CHMP7 protein (CHMP7) in Bos taurus

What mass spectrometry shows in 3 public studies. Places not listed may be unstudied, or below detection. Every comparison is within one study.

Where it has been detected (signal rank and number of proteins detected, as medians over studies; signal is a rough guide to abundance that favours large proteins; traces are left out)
* myoblasts  #2100 of 4800 (1 study)
* submandibular gland  #1700 of 3100 (1 study)
* kidney  #3600 of 5200 (1 study)

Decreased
* primary bovine myoblast lines derived from skeletal muscle and expanded in culture; conventional differentiation medium vs undifferentiated myoblasts in myoblast medium: 1.4-fold (n=2)